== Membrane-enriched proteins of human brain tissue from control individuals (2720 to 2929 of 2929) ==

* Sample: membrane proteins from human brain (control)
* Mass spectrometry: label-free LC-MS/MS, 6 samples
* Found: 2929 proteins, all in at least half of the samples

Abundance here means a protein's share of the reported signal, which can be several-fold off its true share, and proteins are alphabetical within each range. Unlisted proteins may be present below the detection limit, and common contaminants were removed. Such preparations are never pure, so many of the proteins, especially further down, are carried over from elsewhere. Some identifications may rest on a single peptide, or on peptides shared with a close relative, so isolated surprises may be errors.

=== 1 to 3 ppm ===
{"gene": "ADCY8", "known location": "cell membrane and basolateral cell membrane"}
{"gene": "ADSL", "known location": ""}
{"gene": "AGPAT4", "known location": "endoplasmic reticulum"}
{"gene": "AGRN", "known location": "secreted and extracellular space"}
{"gene": "ALS2", "known location": ""}
{"gene": "ANO6", "known location": "cell membrane"}
{"gene": "AP3S2", "known location": "Golgi and cytoplasmic vesicle membrane"}
{"gene": "APPL2", "known location": "early endosome membrane and nucleus"}
{"gene": "ARFGAP2", "known location": "cytoplasm and Golgi"}
{"gene": "ARFGEF1", "known location": "cytoplasm and perinuclear region"}
{"gene": "ARHGAP23", "known location": ""}
{"gene": "ATG9A", "known location": "preautophagosomal structure membrane and cytoplasmic vesicle"}
{"gene": "ATP13A2", "known location": "lysosome and late endosome membrane"}
{"gene": "BABAM1", "known location": "cytoplasm and nucleus"}
{"gene": "BAD", "known location": "mitochondrion and cytoplasm"}
{"gene": "CAVIN1", "known location": "membrane and caveola"}
{"gene": "CCAR2", "known location": "nucleus and cytoplasm"}
{"gene": "CCDC92", "known location": "cytoplasm and cytoskeleton"}
{"gene": "CD109", "known location": "cell membrane"}
{"gene": "CHCHD6", "known location": "mitochondrion"}
{"gene": "CNDP1", "known location": "secreted"}
{"gene": "CNOT1", "known location": "cytoplasm and p-body"}
{"gene": "COL18A1", "known location": "secreted and extracellular space"}
{"gene": "COMMD10", "known location": "cytoplasm and nucleus"}
{"gene": "COQ8A", "known location": "mitochondrion"}
{"gene": "CSNK1G1", "known location": "cytoplasm"}
{"gene": "CUL4A", "known location": ""}
{"gene": "DDRGK1", "known location": "endoplasmic reticulum"}
{"gene": "DHODH", "known location": "mitochondrion"}
{"gene": "DHTKD1", "known location": "mitochondrion"}
{"gene": "DLGAP4", "known location": "membrane"}
{"gene": "DMWD", "known location": "cytoplasm and nucleus"}
{"gene": "DNAJC11", "known location": "mitochondrion"}
{"gene": "DOCK9", "known location": "endomembrane system"}
{"gene": "EDIL3", "known location": "secreted"}
{"gene": "EHD2", "known location": "cell membrane and membrane"}
{"gene": "EMD", "known location": "nucleus"}
{"gene": "EPM2AIP1", "known location": "endoplasmic reticulum"}
{"gene": "ERC1", "known location": "cytoplasm and cytoskeleton"}
{"gene": "ERMP1", "known location": "endoplasmic reticulum"}
{"gene": "FA2H", "known location": "endoplasmic reticulum and microsome membrane"}
{"gene": "FBXO21", "known location": ""}
{"gene": "FKBP15", "known location": "cytoplasm and cell projection"}
{"gene": "FSD1", "known location": "cytoplasm and cytoskeleton"}
{"gene": "GAB1", "known location": ""}
{"gene": "GAK", "known location": "cytoplasm and perinuclear region"}
{"gene": "GALC", "known location": "lysosome"}
{"gene": "GATB", "known location": "mitochondrion"}
{"gene": "GGA3", "known location": "Golgi and endosome membrane"}
{"gene": "GRIN2B", "known location": "cell membrane and postsynaptic cell membrane"}
{"gene": "GYS1", "known location": ""}
{"gene": "HECW2", "known location": "cytoplasm and cytoskeleton"}
{"gene": "HERC4", "known location": "cytoplasm and cytosol"}
{"gene": "HIF1AN", "known location": "nucleus and cytoplasm"}
{"gene": "HMGCS1", "known location": "cytoplasm"}
{"gene": "HNMT", "known location": "cytoplasm"}
{"gene": "ICA1", "known location": "cytoplasm and cytosol"}
{"gene": "IGSF9B", "known location": "postsynaptic cell membrane and postsynaptic density"}
{"gene": "INPP4A", "known location": "early endosome membrane and recycling endosome membrane"}
{"gene": "ISCA1", "known location": "mitochondrion"}
{"gene": "KATNB1", "known location": "cytoplasm and cytoskeleton"}
{"gene": "KCNA3", "known location": "cell membrane and cytoplasm"}
{"gene": "KCNA6", "known location": "cell membrane"}
{"gene": "KCNC3", "known location": "cell membrane and presynaptic cell membrane"}
{"gene": "KIF3B", "known location": "cytoplasm and cytoskeleton"}
{"gene": "KPNA6", "known location": ""}
{"gene": "LARP1", "known location": "cytoplasm and cytoplasmic granule"}
{"gene": "LINGO2", "known location": "membrane"}
{"gene": "LIPA", "known location": "lysosome"}
{"gene": "LMTK3", "known location": "membrane and cell projection"}
{"gene": "LPAR1", "known location": "cell surface and cell membrane"}
{"gene": "LRRC8C", "known location": "cell membrane and endoplasmic reticulum"}
{"gene": "LRSAM1", "known location": "cytoplasm"}
{"gene": "LZTS3", "known location": "synapse and postsynaptic density"}
{"gene": "MAN2C1", "known location": "cytoplasm"}
{"gene": "MARK1", "known location": "cell membrane and cytoplasm"}
{"gene": "MCRIP1", "known location": "nucleus and cytoplasm"}
{"gene": "MRPS31", "known location": "mitochondrion"}
{"gene": "MTMR1", "known location": "cell membrane and cytoplasm"}
{"gene": "MX1", "known location": "cytoplasm and endoplasmic reticulum"}
{"gene": "NAA15", "known location": "cytoplasm and nucleus"}
{"gene": "NAPRT", "known location": "cytoplasm and cytosol"}
{"gene": "NIBAN1", "known location": "cytoplasm and membrane"}
{"gene": "NONO", "known location": "nucleus and nucleolus"}
{"gene": "NTMT1", "known location": "nucleus"}
{"gene": "NTRK3", "known location": "membrane"}
{"gene": "NUDT21", "known location": "nucleus and cytoplasm"}
{"gene": "NUP205", "known location": "nucleus and nuclear pore complex"}
{"gene": "NUP93", "known location": "nucleus and nuclear pore complex"}
{"gene": "OTUD6B", "known location": ""}
{"gene": "OTUD7B", "known location": "cytoplasm and nucleus"}
{"gene": "P4HA1", "known location": "endoplasmic reticulum"}
{"gene": "PABPC4", "known location": "cytoplasm"}
{"gene": "PACS2", "known location": "endoplasmic reticulum and mitochondrion"}
{"gene": "PARS2", "known location": "mitochondrion"}
{"gene": "PCDH17", "known location": "cell membrane"}
{"gene": "PCDH19", "known location": "cell membrane"}
{"gene": "PDK1", "known location": "mitochondrion"}
{"gene": "PEX19", "known location": "cytoplasm and peroxisome"}
{"gene": "PPCS", "known location": ""}
{"gene": "PPIL3", "known location": ""}
{"gene": "PPP1R12B", "known location": "cytoplasm and cytoskeleton"}
{"gene": "PPP1R14C", "known location": "cytoplasm and membrane"}
{"gene": "PPP2R2C", "known location": ""}
{"gene": "PPTC7", "known location": "mitochondrion"}
{"gene": "PTPRE", "known location": "cell membrane and cytoplasm"}
{"gene": "PUDP", "known location": ""}
{"gene": "RABGEF1", "known location": "cytoplasm and early endosome"}
{"gene": "RAD23A", "known location": "nucleus"}
{"gene": "RALGAPB", "known location": ""}
{"gene": "RAP2C", "known location": "cytoplasm and recycling endosome membrane"}
{"gene": "RAPGEF4", "known location": "cytoplasm and membrane"}
{"gene": "RGS12", "known location": "nucleus and cytoplasm"}
{"gene": "RLBP1", "known location": "cytoplasm"}
{"gene": "ROBO2", "known location": "membrane"}
{"gene": "RPS27L", "known location": ""}
{"gene": "RRM2B", "known location": "cytoplasm and nucleus"}
{"gene": "SARNP", "known location": "nucleus"}
{"gene": "SHC3", "known location": ""}
{"gene": "SLC12A6", "known location": "cell membrane and basolateral cell membrane"}
{"gene": "SLC25A18", "known location": "mitochondrion"}
{"gene": "SLC39A12", "known location": "membrane"}
{"gene": "SNPH", "known location": "membrane and synapse"}
{"gene": "SPIRE1", "known location": "cytoplasm and cytoskeleton"}
{"gene": "SRRT", "known location": "nucleus and nucleoplasm"}
{"gene": "STX2", "known location": "membrane"}
{"gene": "TARDBP", "known location": "nucleus and cytoplasm"}
{"gene": "TARS3", "known location": "cytoplasm and nucleus"}
{"gene": "TAX1BP1", "known location": "cytoplasm and mitochondrion"}
{"gene": "TOR1AIP1", "known location": "nucleus"}
{"gene": "TRIO", "known location": "cytoplasm and cell projection"}
{"gene": "TTC9B", "known location": ""}
{"gene": "U2AF2", "known location": "nucleus"}
{"gene": "UBE2Z", "known location": "cytoplasm and nucleus"}
{"gene": "UBE4A", "known location": "cytoplasm"}
{"gene": "UFSP2", "known location": "endoplasmic reticulum and cytoplasm"}
{"gene": "USP32", "known location": "Golgi"}
{"gene": "VWA7", "known location": "secreted"}
{"gene": "WDR26", "known location": "cytoplasm and nucleus"}
{"gene": "WDR77", "known location": "nucleus and cytoplasm"}
{"gene": "ZNRF2", "known location": "endosome membrane and lysosome"}
{"gene": "ZZEF1", "known location": ""}

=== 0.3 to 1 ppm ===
{"gene": "ABCB6", "known location": "cell membrane and mitochondrion"}
{"gene": "AGAP1", "known location": "cytoplasm"}
{"gene": "APOA4", "known location": "secreted"}
{"gene": "APOB", "known location": "cytoplasm and secreted"}
{"gene": "ASIC2", "known location": "cell membrane"}
{"gene": "ASPSCR1", "known location": "endomembrane system and endoplasmic reticulum"}
{"gene": "BCAT2", "known location": "mitochondrion"}
{"gene": "CAMSAP1", "known location": "cytoplasm and cytoskeleton"}
{"gene": "CDK5RAP3", "known location": "endoplasmic reticulum and cytoplasm"}
{"gene": "COL22A1", "known location": "secreted and extracellular space"}
{"gene": "CP", "known location": "secreted"}
{"gene": "CSNK1D", "known location": "cytoplasm and nucleus"}
{"gene": "DAGLB", "known location": "cell membrane"}
{"gene": "ELP1", "known location": "cytoplasm and nucleus"}
{"gene": "ERLEC1", "known location": "endoplasmic reticulum"}
{"gene": "EXOC1", "known location": "midbody and midbody ring"}
{"gene": "FAHD2B", "known location": "mitochondrion"}
{"gene": "FAM107B", "known location": ""}
{"gene": "FCGRT", "known location": "cell membrane and endosome membrane"}
{"gene": "FHIP2A", "known location": ""}
{"gene": "FNTB", "known location": ""}
{"gene": "GRIK2", "known location": "cell membrane and postsynaptic cell membrane"}
{"gene": "HCCS", "known location": "mitochondrion and membrane"}
{"gene": "IGHA2", "known location": "secreted and cell membrane"}
{"gene": "ILK", "known location": "cell junction and focal adhesion"}
{"gene": "KALRN", "known location": "cytoplasm and cytoskeleton"}
{"gene": "KCND2", "known location": "cell membrane and cell projection"}
{"gene": "LIMCH1", "known location": "cytoplasm and cytoskeleton"}
{"gene": "MAVS", "known location": "mitochondrion and peroxisome"}
{"gene": "MEGF8", "known location": "membrane"}
{"gene": "MIA3", "known location": "endoplasmic reticulum"}
{"gene": "MRPL44", "known location": "mitochondrion"}
{"gene": "MRPL48", "known location": "mitochondrion"}
{"gene": "MRPS27", "known location": "cytoplasm and mitochondrion"}
{"gene": "MYLK", "known location": "cytoplasm and cell projection"}
{"gene": "NCLN", "known location": "endoplasmic reticulum"}
{"gene": "NRP1", "known location": "secreted and mitochondrion"}
{"gene": "OGN", "known location": "secreted and extracellular space"}
{"gene": "PLCG1", "known location": "cell projection and lamellipodium"}
{"gene": "PTPMT1", "known location": "mitochondrion"}
{"gene": "PVALB", "known location": ""}
{"gene": "RAB30", "known location": "membrane and Golgi"}
{"gene": "RALGAPA1", "known location": "cytoplasm and nucleus"}
{"gene": "SCN1A", "known location": "cell membrane"}
{"gene": "SDK2", "known location": "cell membrane and synapse"}
{"gene": "SH3PXD2A", "known location": "cytoplasm and cell projection"}
{"gene": "SHANK3", "known location": "cytoplasm and postsynaptic density"}
{"gene": "SHISA7", "known location": "postsynaptic density membrane"}
{"gene": "SKIC3", "known location": "cytoplasm and nucleus"}
{"gene": "SLC25A23", "known location": "mitochondrion"}
{"gene": "SLC7A6", "known location": "cell membrane"}
{"gene": "SUPV3L1", "known location": "nucleus and mitochondrion"}
{"gene": "SUSD2", "known location": "cell membrane"}
{"gene": "SWAP70", "known location": "cytoplasm and cell membrane"}
{"gene": "TCEAL3", "known location": "nucleus"}
{"gene": "TCEAL6", "known location": "nucleus"}
{"gene": "TMEM63B", "known location": "cell membrane and endoplasmic reticulum"}
{"gene": "TNKS1BP1", "known location": "nucleus and cytoplasm"}
{"gene": "TPR", "known location": "nucleus and nuclear pore complex"}
{"gene": "VPS11", "known location": "endosome and late endosome membrane"}
{"gene": "VWF", "known location": "secreted and extracellular space"}

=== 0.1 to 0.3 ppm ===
{"gene": "EFR3A", "known location": "cell membrane and cytoplasm"}
{"gene": "FNBP1L", "known location": "cytoplasm and cytoskeleton"}
{"gene": "HPR", "known location": "secreted"}
{"gene": "OPLAH", "known location": "cytoplasm and cytosol"}
{"gene": "PHYHD1", "known location": ""}
{"gene": "RAPGEF1", "known location": "early endosome"}

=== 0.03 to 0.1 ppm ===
{"symbol": "UGT8", "known location": "membrane and endoplasmic reticulum"}